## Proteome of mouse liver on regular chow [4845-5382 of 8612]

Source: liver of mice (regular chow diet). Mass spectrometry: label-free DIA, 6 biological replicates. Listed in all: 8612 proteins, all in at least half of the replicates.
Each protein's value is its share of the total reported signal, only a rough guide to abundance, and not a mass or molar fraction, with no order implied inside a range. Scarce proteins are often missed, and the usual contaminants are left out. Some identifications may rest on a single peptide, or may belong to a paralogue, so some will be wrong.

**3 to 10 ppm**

| gene | protein id |
| --- | --- |
| Aatf | Q9JKX4 |
| Ablim2 | Q8BL65 |
| Acbd6 | Q9D061 |
| Acot3 | Q9QYR7 |
| Adam23 | Q9R1V7 |
| Adcy9 | P51830 |
| Adgrg3 | Q8R0T6 |
| Adipor2 | Q8BQS5 |
| Adra1b | P97717 |
| Aftph | Q80WT5 |
| Agap3 | Q8VHH5 |
| Agps | Q8C0I1 |
| Ak1 | Q9R0Y5 |
| Akap12 | Q9WTQ5 |
| Akt1 | P31750 |
| Alg1 | Q921Q3 |
| Ankmy2 | Q3TPE9 |
| Ankrd46 | Q8BTZ5 |
| Apba3 | O88888 |
| Apcs | P12246 |
| Aph1a | Q8BVF7 |
| Aplp2 | Q06335 |
| Apof | Q91V80 |
| Apol7a | B2RT54 |
| Apol9a | Q8VDU3 |
| Arb2a | Q3TNH5 |
| Arhgap18 | Q8K0Q5 |
| Arhgap45 | Q3TBD2 |
| Arhgef11 | Q68FM7 |
| Arhgef40 | Q3UPH7 |
| Arid1a | A2BH40 |
| Arl6ip4 | Q9JM93 |
| Asah2 | Q9JHE3 |
| Asb6 | Q91ZU1 |
| Atg101 | Q9D8Z6 |
| Atg2b | Q80XK6 |
| Atrn | Q9WU60 |
| Axl | Q00993 |
| B3GNT2 | Q9Z222 |
| B4gat1 | Q8BWP8 |
| Bacc1 | Q9DCT6 |
| Bcr | Q6PAJ1 |
| Bnip3 | O55003 |
| Braf | P28028 |
| Brd2 | Q7JJ13 |
| Brd3 | Q8K2F0 |
| Brix1 | Q9DCA5 |
| C1qc | Q02105 |
| Ca5b | Q9QZA0 |
| Caap1 | Q8VDY9 |
| Cadm3 | Q99N28 |
| Casp1 | P29452 |
| Cav1 | P49817 |
| Cbfb | Q08024 |
| Cbl | P22682 |
| Ccdc86 | Q9JJ89 |
| Ccnt1 | Q9QWV9 |
| Cd151 | O35566 |
| Cd59a | O55186 |
| Cdadc1 | Q8BMD5 |
| Cdc34 | Q8CFI2 |
| Cdk13 | Q69ZA1 |
| Cebpz | P53569 |
| Cep170b | Q80U49 |
| Cep43 | Q66JX5 |
| Ces2b | Q6PDB7 |
| Cetn2 | Q9R1K9 |
| Cfp | P11680 |
| Chchd6 | Q91VN4 |
| Chn2 | Q80XD1 |
| Clec1b | Q9JL99 |
| Clec2d | Q91V08 |
| Cnnm3 | Q32NY4 |
| Cnot6l | Q8VEG6 |
| Cnot8 | Q9D8X5 |
| Cntnap4 | Q99P47 |
| COA4 | Q8BT51 |
| Coa5 | Q99M07 |
| Coch | Q62507 |
| Col12a1 | Q60847 |
| Colec11 | Q3SXB8 |
| Colec12 | Q8K4Q8 |
| Commd6 | Q3V4B5 |
| Coro2b | Q8BH44 |
| Cox11 | Q6P8I6 |
| Cox18 | Q8VC74 |
| Cox20 | Q9D7J4 |
| Cox6c | Q9CPQ1 |
| Cradd | O88843 |
| Csnk1g3 | Q8C4X2 |
| Cstf2t | Q8C7E9 |
| Ctcf | Q61164 |
| Ctss | O70370 |
| Cux1 | P53564 |
| Cwc15 | Q9JHS9 |
| Cwc22 | Q8C5N3 |
| Cwc27 | Q3TKY6 |
| Cyfip2 | Q5SQX6 |
| Daglb | Q91WC9 |
| Dap | Q91XC8 |
| Dbn1 | Q9QXS6 |
| Ddhd2 | Q80Y98 |
| Ddx24 | Q9ESV0 |
| Dennd2d | Q91VV4 |
| Depdc7 | Q91WS7 |
| Dhx38 | Q80X98 |
| Dhx8 | A2A4P0 |
| Dmtn | Q9WV69 |
| Dmxl1 | Q6PNC0 |
| Dnaaf5 | B9EJR8 |
| Dnajb9 | Q9QYI6 |
| Dnajc15 | Q78YY6 |
| Dnajc21 | E9Q8D0 |
| Dnttip2 | Q8R2M2 |
| Dst | Q91ZU6 |
| Dus2 | Q9D7B1 |
| Dusp28 | Q8BTR5 |
| Dvl1 | P51141 |
| Eed | Q921E6 |
| Efnb1 | P52795 |
| Ehbp1 | Q69ZW3 |
| Eif4ebp1 | Q60876 |
| Ell | O08856 |
| Eloa | Q8CB77 |
| Elovl3 | O35949 |
| Elp4 | Q9ER73 |
| Eml3 | Q8VC03 |
| Entpd6 | Q3U0P5 |
| Epb41l4b | Q9JMC8 |
| Eral1 | Q9CZU4 |
| Esam | Q925F2 |
| Etv6 | P97360 |
| Exog | Q8C163 |
| Fam50a | Q9WV03 |
| Fbxl20 | Q9CZV8 |
| Fbxl8 | Q8CIG9 |
| Fbxo9 | Q8BK06 |
| Fbxw9 | F8VPX2 |
| Fchsd2 | Q3USJ8 |
| Fen1 | P39749 |
| Fgl1 | Q71KU9 |
| Fibp | Q9JI19 |
| Fig4 | Q91WF7 |
| Fmnl2 | A2APV2 |
| Foxk1 | P42128 |
| Frmd8 | Q3UFK8 |
| Ftsj3 | Q9DBE9 |
| Gatad2b | Q8VHR5 |
| Gbp3 | Q61107 |
| Gigyf1 | Q99MR1 |
| Glb1l | Q8VC60 |
| Glce | Q9EPS3 |
| Glmn | Q8BZM1 |
| Gmds | Q8K0C9 |
| Gmeb2 | P58929 |
| Gnb4 | P29387 |
| Gnl3 | Q8CI11 |
| Golt1b | Q9CR60 |
| Gpm6a | P35802 |
| Gpn1 | Q8VCE2 |
| Gpr155 | A2AWR3 |
| Gpr180 | Q8BPS4 |
| Grk6 | O70293 |
| Grpel2 | O88396 |
| Grtp1 | Q9D3N8 |
| Grwd1 | Q810D6 |
| Gtf2a1 | Q99PM3 |
| Gtf2e1 | Q9D0D5 |
| Gtf2f1 | Q3THK3 |
| Gtf3c5 | Q8R2T8 |
| H2-T23 | P06339 |
| Hamp2/Hamp | Q80T19 |
| Hbb-bh1 | P04444 |
| Hbb-y | P02104 |
| Hdac10 | Q6P3E7 |
| Helb | Q6NVF4 |
| Hemk2 | Q6SKR2 |
| Herpud2 | Q9JJC9 |
| Hikeshi | Q9DD02 |
| Hk3 | Q3TRM8 |
| Hnf1a | P22361 |
| Hnrnph3 | D3Z3N4 |
| Hyal1 | Q91ZJ9 |
| Ift22 | Q9DAI2 |
| Ighv7-1 | A0A075B5S2 |
| Igkv14-111 | A0A140T8P9 |
| Igkv19-93 | A0A075B6D5 |
| Ikbke | Q9R0T8 |
| Il1r1 | P13504 |
| Imp3 | Q921Y2 |
| Impdh1 | P50096 |
| Inpp4a | Q9EPW0 |
| Inpp5d | Q9ES52 |
| Ints10 | Q8K2A7 |
| Ints4 | Q8CIM8 |
| Iqsec1 | Q8R0S2 |
| Irs1 | P35569 |
| Itfg1 | Q99KW9 |
| Itfg2 | Q91WI7 |
| Itga3 | Q62470 |
| Itga8 | A2ARA8 |
| Iws1 | Q8C1D8 |
| Jagn1 | Q5XKN4 |
| Kalrn | A2CG49 |
| Kdelr1 | Q99JH8 |
| Kdm1a | Q6ZQ88 |
| Kif2a | P28740 |
| Kifbp | Q6ZPU9 |
| Krtcap2 | Q5RL79 |
| Lama4 | P97927 |
| Lamb1 | P02469 |
| Lamtor4 | Q8CF66 |
| Limd1 | Q9QXD8 |
| Lmbrd2 | Q8C561 |
| Lrch1 | P62046 |
| Lrg1 | Q91XL1 |
| Lrrc41 | Q8K1C9 |
| Lrrc8d | Q8BGR2 |
| Lsm14b | Q8CGC4 |
| Ltbp4 | Q8K4G1 |
| Ltv1 | Q6NSQ7 |
| Luzp1 | Q8R4U7 |
| Lztfl1 | Q9JHQ5 |
| Maco1 | Q7TQE6 |
| Magi3 | Q9EQJ9 |
| Mapk12 | O08911 |
| Mapkap1 | Q8BKH7 |
| Mblac2 | Q8BL86 |
| Mbnl3 | Q8R003 |
| Mepce | Q8K3A9 |
| Met | P16056 |
| Mettl17 | Q3U2U7 |
| Mfap1a/Mfap1b | C0HKD8 |
| Micu2 | Q8CD10 |
| Mief1 | Q8BGV8 |
| Mios | Q8VE19 |
| Mlkl | Q9D2Y4 |
| Moxd1 | Q9CXI3 |
| Mpeg1 | A1L314 |
| Mrpl23 | O35972 |
| Mrpl51 | Q9CPY1 |
| Msr1 | P30204 |
| Mst1 | P26928 |
| Mterf4 | Q8BVN4 |
| Mtfmt | Q9D799 |
| Mto1 | Q923Z3 |
| Mtrf1 | Q8K126 |
| Mtrf1l | Q8BJU9 |
| Myct1 | Q8R411 |
| N4bp2 | F8VQG7 |
| Naaa | Q9D7V9 |
| Nabp2 | Q8R2Y9 |
| Nacc1 | Q7TSZ8 |
| Nat9 | Q3UG98 |
| Nbr1 | P97432 |
| Ncf2 | O70145 |
| Ncf4 | P97369 |
| Ndufaf5 | A2APY7 |
| Nectin1 | Q9JKF6 |
| Nectin3 | Q9JLB9 |
| Nedd4l | Q8CFI0 |
| Nelfa | Q8BG30 |
| Nfkbia | Q9Z1E3 |
| Nfyc | P70353 |
| Nifk | Q91VE6 |
| Nipbl | Q6KCD5 |
| Nkiras2 | Q9CR56 |
| Nmd3 | Q99L48 |
| Nme7 | Q9QXL8 |
| Nob1 | Q8BW10 |
| Nop9 | Q8BMC4 |
| Nos3 | P70313 |
| Npm3 | Q9CPP0 |
| Nt5dc2 | A0A2I3BR81 |
| Nt5dc3 | Q3UHB1 |
| Nudt1 | P53368 |
| Nudt16l1 | Q8VHN8 |
| Nudt6 | Q8CH40 |
| Nvl | Q9DBY8 |
| Ormdl1 | Q921I0 |
| P06330 | P06330 |
| P4ha1 | Q60715 |
| Pak4 | Q8BTW9 |
| Pals1 | Q9JLB2 |
| Papola | Q61183 |
| Pard6b | Q9JK83 |
| Parvb | Q9ES46 |
| Paxbp1 | P58501 |
| Pcid2 | Q8BFV2 |
| Pdcd11 | Q6NS46 |
| Pde4dip | Q80YT7 |
| Pde6d | O55057 |
| Pde8a | O88502 |
| Pdlim7 | Q3TJD7 |
| Pdpk1 | Q9Z2A0 |
| Pdpr | Q7TSQ8 |
| Pdzd8 | B9EJ80 |
| Peak1 | Q69Z38 |
| Pecam1 | Q08481 |
| Pet117 | P0DJF2 |
| Pfkfb2 | P70265 |
| Pfkfb3 | A2AUP5 |
| Pgm2l1 | Q8CAA7 |
| Pgs1 | Q8BHF7 |
| Phf3 | B2RQG2 |
| Pi4kb | Q8BKC8 |
| Pigo | Q9JJI6 |
| Pip5k1a | P70182 |
| Plin5 | Q8BVZ1 |
| Pltp | P55065 |
| Podxl | Q9R0M4 |
| Pofut2 | Q8VHI3 |
| Poldip3 | Q8BG81 |
| Polr2j | O08740 |
| Pomt1 | Q8R2R1 |
| Pop1 | Q8K205 |
| Ppan | Q91YU8 |
| Ppil4 | Q9CXG3 |
| Ppl | Q9R269 |
| Ppp1r10 | Q80W00 |
| Ppp1r9b | Q6R891 |
| Ppp3cb | P48453 |
| Prkag2 | Q91WG5 |
| Prkca | P20444 |
| Prkcd | P28867 |
| Prkd2 | Q8BZ03 |
| Prmt3 | Q922H1 |
| Prp4k | Q61136 |
| Prr3 | Q811B5 |
| Psmg4 | P0C7N9 |
| Ptar1 | A0A494B9V8 |
| Ptpn12 | P35831 |
| Ptpra | P18052 |
| Pum2 | Q80U58 |
| Pum3 | Q8BKS9 |
| Pus10 | Q9D3U0 |
| Pus7 | Q91VU7 |
| Pwp1 | Q99LL5 |
| Pxdc1 | Q8JZU6 |
| Pyroxd2 | Q3U4I7 |
| Q80WR5 | Q80WR5 |
| Q8C5K5 | Q8C5K5 |
| Rab3a | P63011 |
| Rabep2 | Q91WG2 |
| Ralgapa2 | A3KGS3 |
| Ralgapb | Q8BQZ4 |
| Ranbp9 | P69566 |
| Rasal2 | E9PW37 |
| Rbck1 | Q9WUB0 |
| Rbfa | Q6P3B9 |
| Rbm19 | Q8R3C6 |
| Rbm27 | Q5SFM8 |
| Rbm28 | Q8CGC6 |
| Rbm33 | Q9CXK9 |
| Rbm4/Rbm4b | Q8C7Q4 |
| Rbm42 | Q91V81 |
| Rbm5 | Q91YE7 |
| Rbms2 | Q8VC70 |
| Rcc1l | Q9CYF5 |
| Rcn2 | Q8BP92 |
| Rel | P15307 |
| Renbp | P82343 |
| Repin1 | Q5U4E2 |
| Reps2 | Q80XA6 |
| Rfc3 | Q8R323 |
| Rhpn2 | Q8BWR8 |
| Rictor | Q6QI06 |
| Riok2 | Q9CQS5 |
| Rlig1 | Q8BHN7 |
| Rnf13 | O54965 |
| Rnf20 | Q5DTM8 |
| Rnf25 | Q9QZR0 |
| Rnf31 | Q924T7 |
| Rnf40 | Q3U319 |
| Rogdi | Q3TDK6 |
| Romo1 | P60603 |
| Rp2 | Q9EPK2 |
| Rpl34 | Q9D1R9 |
| Rpp40 | Q8R1F9 |
| Rprd1a | Q8VDS4 |
| Rprd2 | Q6NXI6 |
| Rrp1 | P56183 |
| Rrp12 | Q6P5B0 |
| Rrp1b | Q91YK2 |
| Rsl24d1 | Q99L28 |
| Rtf2 | Q99K95 |
| Sap130 | Q8BIH0 |
| Sbf2 | E9PXF8 |
| Sbno1 | Q689Z5 |
| Scaf11 | E9PZM7 |
| Scap | Q6GQT6 |
| Sccpdh | Q8R127 |
| Sdhaf2 | Q8C6I2 |
| Secisbp2 | Q3U1C4 |
| Serpinb6b | O08804 |
| Serpine2 | Q07235 |
| Sh3pxd2a | O89032 |
| Siglec1 | Q62230 |
| Sipa1 | P46062 |
| Slc12a9 | Q99MR3 |
| Slc25a24 | Q8BMD8 |
| Slc25a51 | Q5HZI9 |
| Slc30a5 | Q8R4H9 |
| Slc30a6 | Q8BJM5 |
| Slc40a1 | Q9JHI9 |
| Slc43a3 | A2AVZ9 |
| Slc4a2 | P13808 |
| Slc6a9 | P28571 |
| Slc9a8 | Q8R4D1 |
| Smcr8 | Q3UMB5 |
| Smndc1 | Q8BGT7 |
| Smoc1 | Q8BLY1 |
| Sms | P97355 |
| Snrk | Q8VDU5 |
| Snrnp27 | Q8K194 |
| Snupn | Q80W37 |
| Snx24 | Q9CRB0 |
| Snx30 | Q8CE50 |
| Sos1 | Q62245 |
| Spats2 | Q8K1N4 |
| Srgap2 | Q91Z67 |
| Srrm1 | Q52KI8 |
| Ssh3 | Q8K330 |
| Stard13 | Q923Q2 |
| Steep1 | Q8VDP2 |
| Stk10 | O55098 |
| Stk11 | Q9WTK7 |
| Stk3 | Q9JI10 |
| Stradb | Q8K4T3 |
| Stx2 | Q00262 |
| Stxbp1 | O08599 |
| Stxbp6 | Q8R3T5 |
| Syf2 | Q9D198 |
| Syne2 | Q6ZWQ0 |
| Taf9 | Q8VI33 |
| Tamm41 | Q3TUH1 |
| Tarbp2 | P97473 |
| Tasor | Q69ZR9 |
| Tax1bp1 | Q3UKC1 |
| Tbc1d2b | Q3U0J8 |
| Tbck | Q8BM85 |
| Tbk1 | Q9WUN2 |
| Tbl1xr1 | Q8BHJ5 |
| Tcp11l2 | Q8K1H7 |
| Tdp2 | Q9JJX7 |
| Tdrkh | Q80VL1 |
| Tent4b | Q68ED3 |
| Tgfb1i1 | Q62219 |
| Thnsl1 | Q8BH55 |
| Thoc3 | Q8VE80 |
| Tigar | Q8BZA9 |
| Timm17b | Q9Z0V7 |
| Tle3 | Q08122 |
| Tle5 | P63002 |
| Tm7sf3 | Q9CRG1 |
| Tmed3 | Q78IS1 |
| Tmem104 | Q3TB48 |
| Tmem131 | O70472 |
| Tmem150a | Q91WN2 |
| Tmem165 | P52875 |
| Tmem168 | Q91VX9 |
| Tmem176a | Q9DCS1 |
| Tmem209 | Q8BRG8 |
| Tmem223 | Q9CQE2 |
| Tmem260 | Q8BMD6 |
| Tmem30b | Q8BHG3 |
| Tmem53 | Q9D0Z3 |
| Tmem59 | Q9QY73 |
| Tmem63a | Q91YT8 |
| Tmem63b | Q3TWI9 |
| Tmem82 | Q8R115 |
| Tmem9 | Q9CR23 |
| Tmem9b | Q9JJR8 |
| Tmf1 | B9EKI3 |
| Tomm40l | Q9CZR3 |
| Tp53bp2 | Q8CG79 |
| Tpd52l1 | O54818 |
| Tpst2 | O88856 |
| Traf6 | P70196 |
| Tram2 | Q924Z5 |
| Trim32 | Q8CH72 |
| Trrap | Q80YV3 |
| Trub1 | Q8C0D0 |
| Tsc1 | Q9EP53 |
| Tsc2 | Q61037 |
| Tsen34 | Q8BMZ5 |
| Tspo | P50637 |
| Ttc13 | A0A1L1SSC7 |
| Ttc19 | Q8CC21 |
| Ttc4 | Q8R3H9 |
| Ttc9c | Q810A3 |
| Tubgcp3 | P58854 |
| Txnrd3 | Q99MD6 |
| Tyk2 | Q9R117 |
| Ubap2 | Q91VX2 |
| Ubl7 | Q91W67 |
| Ubqln4 | Q99NB8 |
| Ubr3 | Q5U430 |
| Ubr5 | Q80TP3 |
| Uhrf1bp1 | B2KF50 |
| Ulk3 | Q3U3Q1 |
| Unc93b1 | Q8VCW4 |
| Upp1 | P52624 |
| Usp34 | Q6ZQ93 |
| Usp6nl | Q80XC3 |
| Utp18 | Q5SSI6 |
| Utp20 | Q5XG71 |
| Utp6 | Q8VCY6 |
| Uxt | Q9WTZ0 |
| Vav1 | P27870 |
| Vipas39 | Q8BGQ1 |
| Vps18 | Q8R307 |
| Vps39 | Q8R5L3 |
| Vps50 | Q8CI71 |
| Vps53 | Q8CCB4 |
| Vps8 | Q0P5W1 |
| Vrk2 | Q8BN21 |
| Wapl | Q65Z40 |
| Wars2 | Q9CYK1 |
| Wdfy2 | Q8BUB4 |
| Wdr24 | Q8CFJ9 |
| Wdr3 | Q8BHB4 |
| Wdr37 | Q8CBE3 |
| Wdr44 | Q6NVE8 |
| Wdr55 | Q9CX97 |
| Wdr73 | Q9CWR1 |
| Wdr75 | Q3U821 |
| Wipf3 | P0C7L0 |
| Ylpm1 | Q9R0I7 |
| Yod1 | Q8CB27 |
| Yrdc | Q3U5F4 |
| Ythdf1 | P59326 |
| Zc3h7a | E9PWW6 |
| Zdhhc17 | Q80TN5 |
| Zer1 | Q80ZJ6 |
| Zfp91 | Q62511 |
| Zfyve26 | Q5DU37 |
| Zmynd11 | Q8R5C8 |